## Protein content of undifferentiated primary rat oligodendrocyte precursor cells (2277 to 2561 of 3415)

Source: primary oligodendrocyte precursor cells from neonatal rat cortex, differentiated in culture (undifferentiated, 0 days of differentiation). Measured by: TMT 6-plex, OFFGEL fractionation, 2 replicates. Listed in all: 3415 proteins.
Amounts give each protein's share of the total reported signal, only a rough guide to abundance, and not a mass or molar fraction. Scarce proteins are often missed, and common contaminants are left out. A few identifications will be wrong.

- Unconventional myosin-Ie (Myo1e) [Q63356] — 41 ppm
- Chloride intracellular channel protein 4 (Clic4) [Q9Z0W7] — 41 ppm
- CCR4-NOT transcription complex, subunit 4 (Cnot4) [Q498M7] — 40 ppm
- Protein Tarsl2 (Tarsl2) [Q5XI17] — 40 ppm
- NADH-cytochrome b5 reductase 3 (Cyb5r3) [P20070] — 40 ppm
- Dual specificity tyrosine-phosphorylation-regulated kinase 1A (Dyrk1a) [Q63470] — 40 ppm
- Fam134c protein (Fam134c) [B2GV94] — 40 ppm
- Protein Ctnna2 (Ctnna2) [D4A6H8] — 40 ppm
- Kinase D-interacting substrate of 220 kDa (Kidins220) [Q9EQG6] — 40 ppm
- Necdin (Ndn) [G3V7A4] — 40 ppm
- Selenocysteine lyase (Scly) [Q68FT9] — 40 ppm
- Mitochondrial import inner membrane translocase subunit TIM16 (Pam16) [D3ZZV1] — 40 ppm
- Protein Tceal6 (Tceal6) [M0RBL8] — 40 ppm
- Acyl-CoA thioesterase 9 (Acot9) [Q5U2X8] — 40 ppm
- Serine/threonine-protein phosphatase 4 regulatory subunit 1 (Ppp4r1) [Q8VI02] — 40 ppm
- Protein Cstf2 (Cstf2) [B4F7F1] — 40 ppm
- Coiled-coil domain-containing protein 50 (Ccdc50) [Q810U0] — 40 ppm
- Protein Scrn3 (Scrn3) [G3V8F4] — 40 ppm
- Protein Eea1 (Eea1) [F1LUA1] — 40 ppm
- ATP-dependent DNA helicase Q1 (Recql) [Q6AYJ1] — 40 ppm
- Phospholipase D1 (Pld1) [P70496] — 40 ppm
- Carnitine O-palmitoyltransferase 1, liver isoform (Cpt1a) [P32198] — 40 ppm
- Uncharacterized protein (Cep170) [D3ZET9] — 39 ppm
- Protein Tnpo2 (Tnpo2) [D3ZER6] — 39 ppm
- Transcription factor p65 (Rela) [Q7TQN4] — 39 ppm
- DEAD/H (Asp-Glu-Ala-Asp/His) box polypeptide 16 (Dhx16) [Q6MG13] — 39 ppm
- Xaa-Pro aminopeptidase 3 (Xpnpep3) [B5DEQ3] — 39 ppm
- LRRGT00098 (Arhgap5) [Q6TUE6] — 39 ppm
- BAR/IMD domain-containing adapter protein 2 (Baiap2) [Q6GMN2] — 39 ppm
- WASH complex subunit 2 (Washc2) [Q80X08] — 39 ppm
- Protein GPR108 (Gpr108) [Q6P6V6] — 39 ppm
- EH-domain containing 4 (Ehd4) [Q8R3Z7] — 39 ppm
- Golgi associated, gamma adaptin ear containing, ARF binding protein 1 (Gga1) [Q5FVF3] — 39 ppm
- RNA-binding protein Musashi homolog 1 (Msi1) [Q8K3P4] — 39 ppm
- Vacuolar protein-sorting-associated protein 36 (Vps36) [P0C0A2] — 39 ppm
- Protein LOC100361144 (LOC100361144) [M0RA24] — 39 ppm
- Active BCR-related gene (Predicted) (Abr) [D4A6K9] — 39 ppm
- Biogenesis of lysosome-related organelles complex 1 subunit 5 (Bloc1s5) [B2GV52] — 39 ppm
- Torsin-1A-interacting protein 1 (Tor1aip1) [Q5PQX1] — 39 ppm
- Protein Chmp4b (Chmp4b) [M0RCH6] — 39 ppm
- E3 ubiquitin-protein ligase UBR5 (Ubr5) [Q62671] — 39 ppm
- COMM domain containing 4 (Predicted), isoform CRA_b (Commd4) [D4A2Q7] — 39 ppm
- Tumor protein D54 (Tpd52l2) [Q6PCT3] — 39 ppm
- Cilia- and flagella-associated protein 20 (Cfap20) [Q499T7] — 39 ppm
- Sphingosine-1-phosphate phosphatase 1 (Sgpp1) [Q99P55] — 39 ppm
- Thioredoxin reductase 2, mitochondrial (Txnrd2) [Q9Z0J5] — 38 ppm
- Chromatin target of PRMT1 protein (Chtop) [M0RDD7] — 38 ppm
- Sortilin (Sort1) [O54861] — 38 ppm
- Protein Dcaf7 (Dcaf7) [B2RZ68] — 38 ppm
- Glutathione S-transferase Mu 7 (Gstm7) [P08009] — 38 ppm
- Protein Brk1 (Brk1) [D3ZUP5] — 38 ppm
- Voltage-gated monoatomic cation channel TMEM109 (Tmem109) [Q6AYQ4] — 38 ppm
- Protein Vps41 (Vps41) [D3ZVH6] — 38 ppm
- Mitochondrial import receptor subunit TOM40 homolog (Tomm40) [Q75Q40] — 38 ppm
- Nipsnap1 protein (Nipsnap1) [G3V728] — 38 ppm
- Mapk-regulated corepressor-interacting protein 1 (Mcrip1) [B0BN72] — 38 ppm
- Protein Rabl6 (Rabl6) [D3ZKQ4] — 38 ppm
- Peptide-N(4)-(N-acetyl-beta-glucosaminyl)asparagine amidase (Ngly1) [Q5XI55] — 38 ppm
- ER membrane protein complex subunit 8 (Emc8) [Q5FVL2] — 38 ppm
- DnaJ homolog subfamily C member 5 (Dnajc5) [P60905] — 38 ppm
- Blood vessel epicardial substance (Pop1) [D4AE75] — 37 ppm
- DNA topoisomerase 2-alpha (Top2a) [P41516] — 37 ppm
- Thioredoxin reductase-like selenoprotein T (Selenot) [Q1H5H1] — 37 ppm
- Protein Tbcc (Tbcc) [B2GUZ7] — 37 ppm
- Tubulin gamma-1 chain (Tubg1) [P83888] — 37 ppm
- Calcium homeostasis endoplasmic reticulum protein (Predicted) (Cherp) [D3ZAX5] — 37 ppm
- Reticulon-3 (Rtn3) [Q6RJR6] — 37 ppm
- Protein Sppl2a (Sppl2a) [D3ZNG3] — 37 ppm
- Protein Gcc1 (Gcc1) [D3ZPA1] — 37 ppm
- ATP-sensitive inward rectifier potassium channel 10 (Kcnj10) [P49655] — 37 ppm
- Protein Uqcc1 (Uqcc1) [Q32Q54] — 37 ppm
- Large ribosomal subunit protein uL24m (Mrpl24) [Q66H47] — 37 ppm
- Guanine nucleotide-binding protein G(q) subunit alpha (Gnaq) [P82471] — 37 ppm
- Protein PRRC2A (Prrc2a) [Q6MG48] — 37 ppm
- M-phase phosphoprotein 8 (Mphosph8) [G3V8T1] — 37 ppm
- Desumoylating isopeptidase 1 (Desi1) [Q4KM30] — 37 ppm
- Squalene monooxygenase (Sqle) [P52020] — 37 ppm
- Serine incorporator 1 (Serinc1) [Q7TNK0] — 37 ppm
- Ubiquitin-related modifier 1 (Urm1) [B6ID11] — 37 ppm
- DDHD domain containing 1 (Ddhd1) [Q3ZAU5] — 37 ppm
- Exosome complex component 10 (Exosc10) [D4A1X2] — 36 ppm
- NADH dehydrogenase [ubiquinone] 1 alpha subcomplex subunit 5 (Ndufa5) [Q63362] — 36 ppm
- Small ribosomal subunit protein eS30 (Fau) [P62864] — 36 ppm
- Protein Mrps22 (Mrps22) [Q0D2L2] — 36 ppm
- Transcriptional repressor CTCF (Ctcf) [Q9R1D1] — 36 ppm
- Protein Tpd52 (Tpd52) [D0UFD0] — 36 ppm
- Diacylglycerol lipase-beta (Daglb) [P0C1S9] — 36 ppm
- Homer protein homolog 3 (Homer3) [Q9Z2X5] — 36 ppm
- Protein Rbm15b (Rbm15b) [D3ZHD6] — 36 ppm
- DPH1 homolog (S. cerevisiae) (Dph1) [B2RYK2] — 36 ppm
- Protein Rpe (Rpe) [Q3MIF0] — 36 ppm
- Protein Plxna1 (Plxna1) [D3Z981] — 36 ppm
- Serine protease HTRA1 (Htra1) [Q9QZK5] — 36 ppm
- Sequestosome-1 (Sqstm1) [O08623] — 36 ppm
- Protein Fam177a1 (Fam177a1) [D3ZIM7] — 36 ppm
- Fas apoptotic inhibitory molecule 1 (Faim) [Q8R5H8] — 35 ppm
- Glycerol-3-phosphate acyltransferase 1, mitochondrial (Gpam) [P97564] — 35 ppm
- SLIT-ROBO Rho GTPase-activating protein 2 (Srgap2) [D4A208] — 35 ppm
- 2',5'-phosphodiesterase 12 (Pde12) [Q6AXQ5] — 35 ppm
- Protein Mvb12b (Mvb12b) [D4A732] — 35 ppm
- Protein tweety homolog (Ttyh2) [D4A4P8] — 35 ppm
- Protein Syvn1 (Syvn1) [B2RYC4] — 35 ppm
- RGD1562502 protein (RGD1562502) [G3V6C3] — 35 ppm
- LSM3 homolog, U6 small nuclear RNA associated (S. cerevisiae) (Predicted) (Lsm3) [D4A7U6] — 35 ppm
- Cytochrome b-245 chaperone 1 (Cybc1) [Q6AYA6] — 35 ppm
- Phosphatidylserine lipase ABHD16A (Abhd16a) [Q6MG55] — 35 ppm
- Transmembrane emp24 domain-containing protein 5 (Tmed5) [Q6AXN3] — 35 ppm
- Phospholipid-transporting ATPase (Atp11a) [D4A7K5] — 35 ppm
- COP9 signalosome complex subunit 8 (Cops8) [Q6P4Z9] — 35 ppm
- CD166 antigen (Alcam) [O35112] — 35 ppm
- ATP-dependent clpX-like chaperone, mitochondrial (Clpx) [Q5U2U0] — 35 ppm
- Protein Arhgef10 (Arhgef10) [M0R3X3] — 35 ppm
- Protein Hdac6 (Hdac6) [D3ZVD8] — 35 ppm
- Pleckstrin homology-like domain family A member 3 (Phlda3) [Q5PQT7] — 35 ppm
- ATP synthase F(0) complex subunit e, mitochondrial (Atp5me) [P29419] — 34 ppm
- ADP-ribosylation factor GTPase-activating protein 3 (Arfgap3) [Q4KLN7] — 34 ppm
- Golt1b protein (Golt1b) [B0BNB0] — 34 ppm
- Actin-histidine N-methyltransferase (Setd3) [G3V6U9] — 34 ppm
- Phosphomevalonate kinase (Pmvk) [Q5RK24] — 34 ppm
- Leucine-rich repeat flightless-interacting protein 2 (Lrrfip2) [Q4V7E8] — 34 ppm
- Elongation of very long chain fatty acids protein (Elovl1) [Q5U2Z8] — 34 ppm
- Target of rapamycin complex subunit LST8 (Mlst8) [Q9Z2K5] — 34 ppm
- Amino acid transporter (Slc1a4) [Q76GL9] — 34 ppm
- NudC domain-containing protein 2 (Nudcd2) [Q5M823] — 34 ppm
- Protein Dhx57 (Dhx57) [Q4G031] — 34 ppm
- Guided entry of tail-anchored proteins factor CAMLG (Camlg) [Q6DGG9] — 34 ppm
- Protein Frmd4b (Frmd4b) [F1LZB7] — 34 ppm
- Neurabin-2 (Ppp1r9b) [O35274] — 34 ppm
- Golgi apparatus membrane protein TVP23 homolog (Tvp23b) [M0R766] — 34 ppm
- DnaJ (Hsp40) homolog, subfamily B, member 12 (Dnajb12) [Q5FVC4] — 34 ppm
- DNA helicase (Mcm2) [D3ZP96] — 34 ppm
- Serine/arginine-rich splicing factor 5 (Srsf5) [Q09167] — 34 ppm
- Protein Rps6ka5 (Rps6ka5) [D3ZY17] — 33 ppm
- Protein unc-45 homolog A (Smap1) [M0RC57] — 33 ppm
- DNA-directed RNA polymerase (Polr2a) [D4A5A6] — 33 ppm
- Nuclear pore complex protein Nup50 (Nup50) [O08587] — 33 ppm
- Protein Sephs2 (Sephs2) [A1A5S4] — 33 ppm
- Alpha-synuclein (Snca) [P37377] — 33 ppm
- E3 ubiquitin-protein ligase (Wwp1) [Q4V8H7] — 33 ppm
- Protein Grsf1 (Grsf1) [F1LRK4] — 33 ppm
- Proline synthetase co-transcribed (Predicted) (Prosc) [D3ZCA0] — 33 ppm
- SEC3-like 1 (S. cerevisiae) (Exoc1) [Q4V8H2] — 33 ppm
- Translation initiation factor eIF2B subunit beta (Eif2b2) [Q62818] — 33 ppm
- CDC16 cell division cycle 16 homolog (S. cerevisiae) (Cdc16) [Q4V884] — 33 ppm
- Sister chromatid cohesion protein PDS5 homolog B (Pds5b) [Q6TRW4] — 33 ppm
- Translocon-associated protein subunit delta (Ssr4) [Q07984] — 32 ppm
- Peroxisomal biogenesis factor 3 (Pex3) [Q9JJK4] — 32 ppm
- Protein O-glucosyltransferase 3 (Poglut3) [Q566E5] — 32 ppm
- Vacuolar-sorting protein SNF8 (Snf8) [Q5RK19] — 32 ppm
- LOC689226 protein (Ube2r2) [B2RZ96] — 32 ppm
- Phosphoribosyl pyrophosphate synthase-associated protein 1 (Prpsap1) [Q63468] — 32 ppm
- Protein Edc3 (Edc3) [F1M7Z1] — 32 ppm
- A-type potassium channel modulatory protein DPP6 (Dpp6) [P46101] — 32 ppm
- Choline kinase alpha (Chka) [Q01134] — 32 ppm
- Protein Trip4 (Trip4) [B5DEP5] — 32 ppm
- Protein Fam188a (Fam188a) [D3Z916] — 32 ppm
- Polyribonucleotide nucleotidyltransferase 1 (Pnpt1) [G3V6G7] — 32 ppm
- Protein Tmod3 (Tmod3) [Q6AXW2] — 32 ppm
- Transmembrane protein 11, mitochondrial (Tmem11) [B0BN86] — 32 ppm
- Histone deacetylase 1 (Hdac1) [Q4QQW4] — 32 ppm
- Protein Atl2 (Atl2) [F1LQ09] — 32 ppm
- Protein Tmtc3 (Tmtc3) [D3ZUJ8] — 32 ppm
- Kinesin-like protein (Kif3a) [F1LQZ3] — 31 ppm
- Protein Mrps17 (Mrps17) [D3ZTR1] — 31 ppm
- Protein LOC100363248 (Soga3) [D4A0A1] — 31 ppm
- Ubiquitin carboxyl-terminal hydrolase (Usp32) [D3ZBB7] — 31 ppm
- RNA-binding protein 34 (Rbm34) [Q5M9F1] — 31 ppm
- Protein Iars2 (Iars2) [D4A8P9] — 31 ppm
- Pachytene checkpoint protein 2 homolog (Trip13) [Q5XHZ9] — 31 ppm
- Protein RER1 (Rer1) [Q498C8] — 31 ppm
- Protein Nup214 (Nup214) [D4ACK1] — 31 ppm
- Protein Serf2 (Serf2) [A0A096MK48] — 31 ppm
- PRP31 pre-mRNA processing factor 31 homolog (Yeast) (Predicted) (Prpf31) [D3ZI68] — 31 ppm
- Filamin, beta (Predicted) (Flnb) [D4A8D5] — 31 ppm
- 4'-phosphopantetheine phosphatase (Pank4) [Q923S8] — 31 ppm
- Protein Dera (Dera) [F1M1H0] — 31 ppm
- Testin (Tes) [Q2LAP6] — 31 ppm
- Mannose 6-phosphate/insulin-like growth factor II receptor (Igf2r) [Q63002] — 31 ppm
- KH domain-containing, RNA-binding, signal transduction-associated protein 3 (Khdrbs3) [Q9JLP1] — 31 ppm
- Protein Tbl2 (Tbl2) [A0A096MJZ2] — 31 ppm
- Eukaryotic initiation factor 4A-II (Eif4a2) [Q5RKI1] — 31 ppm
- High mobility group nucleosome-binding domain-containing protein 5 (Hmgn5) [B4F777] — 31 ppm
- Diacylglycerol kinase zeta (Dgkz) [O08560] — 31 ppm
- Protein Tbc1d13 (Tbc1d13) [D4AEG7] — 31 ppm
- Poly (A) polymerase beta (Testis specific) (Papolb) [Q6AYH1] — 31 ppm
- T-cell immunomodulatory protein (Itfg1) [Q8R4E1] — 31 ppm
- Partitioning defective 3 homolog (Pard3) [Q9Z340] — 31 ppm
- Protein S100-A11 (S100a11) [Q6B345] — 31 ppm
- Splicing factor 3A subunit 2 (Sf3a2) [Q6AXT8] — 31 ppm
- Protein Nol4l (Nol4l) [D3ZHS3] — 31 ppm
- Protein Pnpla6 (Pnpla6) [D3ZRF6] — 31 ppm
- Protein Wdr82 (Wdr82) [M0R565] — 31 ppm
- Double-stranded RNA-specific adenosine deaminase (Adar) [P55266] — 30 ppm
- Nuclear pore complex protein Nup54 (Nup54) [P70582] — 30 ppm
- Thioredoxin-related transmembrane protein 2 (Tmx2) [Q5XIK2] — 30 ppm
- Scavenger receptor class B member 1 (Scarb1) [P97943] — 30 ppm
- Protein Vps13c (Vps13c) [D4A4K4] — 30 ppm
- COMM domain-containing protein 3 (Commd3) [Q6P9U3] — 30 ppm
- Protein Trappc6b (Trappc6b) [D3ZES2] — 30 ppm
- Protein Pus7 (Pus7) [D4ADZ9] — 30 ppm
- Serine hydrolase RBBP9 (Rbbp9) [O88350] — 30 ppm
- Activity-dependent neuroprotector homeobox protein (Adnp) [Q9JKL8] — 30 ppm
- Stathmin-4 (Stmn4) [P63043] — 30 ppm
- Kaptin (Actin binding protein) (Predicted), isoform CRA_a (Kptn) [B2RYG4] — 30 ppm
- Zinc finger protein 22 (Znf22) [Q9ERU2] — 30 ppm
- Mitochondrial ribosomal protein S5 (Predicted) (Mrps5) [D3ZYT2] — 30 ppm
- Protein Sik3 (Sik3) [M0RD40] — 30 ppm
- Serine/threonine-protein kinase TAO1 (Taok1) [O88664] — 30 ppm
- Dynein axonemal heavy chain 5 (Dnah5) [M0R8U1] — 30 ppm
- 3-hydroxy-3-methylglutaryl-coenzyme A reductase (Hmgcr) [P51639] — 30 ppm
- Arfaptin-2 (Arfip2) [Q6AY65] — 30 ppm
- Microtubule-associated protein RP/EB family member 2 (Mapre2) [Q3B8Q0] — 30 ppm
- Transmembrane glycoprotein NMB (Gpnmb) [Q6P7C7] — 29 ppm
- Protein LOC685590 (Pik3ca) [F1M6Y0] — 29 ppm
- Nitric oxide synthase interacting protein (Predicted), isoform CRA_b (Nosip) [D3ZH12] — 29 ppm
- Protein sel-1 homolog 1 (Sel1l) [Q80Z70] — 29 ppm
- Solute carrier family 22 member 23 (Slc22a23) [Q9QZG1] — 29 ppm
- Bystin (Bysl) [Q80WL2] — 29 ppm
- Uncharacterized protein C6orf136 homolog (RGD1302996) [Q6MG12] — 29 ppm
- Protein Birc6 (Birc6) [F1LY70] — 29 ppm
- Protein Snx4 (Snx4) [E9PU13] — 29 ppm
- Protein Ppp1r8 (Ppp1r8) [B1WC70] — 29 ppm
- Protein Heatr3 (Heatr3) [D3ZV81] — 29 ppm
- Polypyrimidine tract-binding protein 3 (Ptbp3) [Q9Z118] — 29 ppm
- Vacuolar protein sorting-associated protein 28 homolog (Vps28) [B5DEN9] — 29 ppm
- Importin subunit alpha (Kpna4) [Q56R17] — 29 ppm
- Large ribosomal subunit protein eL43 (Rpl37a) [P61515] — 29 ppm
- Ganglioside-induced differentiation-associated-protein 1 (Predicted) (Gdap1) [D4A5X7] — 29 ppm
- Protein Ppp2r5c (Ppp2r5c) [D4A1A5] — 29 ppm
- Fxr2 protein (Fxr2) [B1H2A6] — 29 ppm
- Protein Mospd2 (Mospd2) [D4A4X7] — 28 ppm
- Protein LOC100360750 (LOC100360750) [D3ZG07] — 28 ppm
- Disintegrin and metalloproteinase domain-containing protein 10 (Adam10) [Q10743] — 28 ppm
- Phosphatidate cytidylyltransferase 2 (Cds2) [Q91XU8] — 28 ppm
- Endonuclease G (Endog) [Q3V5X8] — 28 ppm
- Protein O-fucosyltransferase 2 (Predicted), isoform CRA_a (Pofut2) [D3ZUN5] — 28 ppm
- Vps53 protein (Vps53) [B4F763] — 28 ppm
- Cytohesin-2 (Cyth2) [P63035] — 28 ppm
- Ubiquitin-like domain-containing CTD phosphatase 1 (Ublcp1) [Q5FWT7] — 28 ppm
- FK506 binding protein 10 (Fkbp10) [Q5U2V1] — 28 ppm
- Protein Shprh (Shprh) [D4A9B2] — 28 ppm
- Sulfatase 2 (Sulf2) [Q32KJ3] — 28 ppm
- Protein RGD1307830 (RGD1307830) [D3ZV64] — 28 ppm
- Equilibrative nucleoside transporter 3 (Slc29a3) [Q80WK7] — 28 ppm
- Protein Erlec1 (Erlec1) [D3ZF97] — 28 ppm
- Immunoglobulin-binding protein 1 (Igbp1) [O08836] — 28 ppm
- NADPH:adrenodoxin oxidoreductase, mitochondrial (Fdxr) [P56522] — 28 ppm
- Ubiquitin-fold modifier-conjugating enzyme 1 (Ufc1) [Q6BBI8] — 28 ppm
- Protein Rab9b (Rab9b) [D3ZP15] — 28 ppm
- Lipoma HMGIC fusion partner-like 2 (Predicted) (Lhfpl2) [D4A0X7] — 28 ppm
- Peptidyl-prolyl cis-trans isomerase (Ppil1) [Q4KLI4] — 28 ppm
- Methyl-CpG-binding protein 2 (Mecp2) [Q00566] — 28 ppm
- Protein Hikeshi (Hikeshi) [Q5M808] — 28 ppm
- Protein Mtmr10 (Mtmr10) [G3V810] — 27 ppm
- Protein Ptplb (Ptplb) [D3ZHG0] — 27 ppm
- Spliceosome-associated protein CWC15 homolog (Cwc15) [Q5BJP2] — 27 ppm
- Alanyl-tRNA editing protein Aarsd1 (Aarsd1) [Q5XI97] — 27 ppm
- Protein phosphatase 1F (Ppm1f) [Q9WVR7] — 27 ppm
- Anoctamin (Ano8) [D3ZNN7] — 27 ppm
- Protein LOC683430 (LOC681355) [F1M1A6] — 27 ppm
- Transmembrane 9 superfamily member 2 (Tm9sf2) [Q66HG5] — 27 ppm
- Chloride channel CLIC-like protein 1 (Clcc1) [Q9WU61] — 27 ppm
- Protein Rpp30 (Rpp30) [D3ZU51] — 27 ppm
- (3R)-3-hydroxyacyl-CoA dehydrogenase (Hsd17b8) [Q6MGB5] — 27 ppm
- EARP and GARP complex-interacting protein 1 (Eipr1) [Q5PPK9] — 27 ppm
- Mitochondrial glutamate carrier 2 (Slc25a18) [Q505J6] — 27 ppm
- High affinity cationic amino acid transporter 1 (Slc7a1) [P30823] — 27 ppm
- A-kinase anchor protein 12 (Akap12) [Q5QD51] — 27 ppm
- Hmgb3 protein (Hmgb3) [B0BN99] — 27 ppm
- Protein Ccdc167 (Ccdc167) [D3ZGM5] — 27 ppm
- Calcineurin B homologous protein 1 (Chp1) [P61023] — 27 ppm
- N-acetylgalactosamine-6-sulfatase (Galns) [Q32KJ6] — 27 ppm
- Protein Trappc5 (Trappc5) [B0BNE3] — 27 ppm
- Acidic leucine-rich nuclear phosphoprotein 32 family member E (Anp32e) [Q5XIE0] — 26 ppm
- Protein Sec23ip (Sec23ip) [G3V8Q8] — 26 ppm
- Sodium- and chloride-dependent taurine transporter (Slc6a6) [P31643] — 26 ppm
- Pescadillo homolog (Pes1) [Q3B8N8] — 26 ppm
- Aldehyde dehydrogenase family 16 member A1 (Aldh16a1) [Q3T1L0] — 26 ppm
- E3 ubiquitin-protein ligase BRE1B (Rnf40) [Q8CJB9] — 26 ppm
- Protein phosphatase 1E (Ppm1e) [Q80Z30] — 26 ppm
- Large ribosomal subunit protein uL3m (Mrpl3) [P18665] — 26 ppm
- Protein Supt6h (Supt6h) [F1LR36] — 26 ppm
- Eukaryotic translation initiation factor 1 (Eif1) [B0K008] — 26 ppm
- Protein Kdm1a (Kdm1a) [F1MA31] — 26 ppm
- Protein Smchd1 (Smchd1) [D4AAG8] — 26 ppm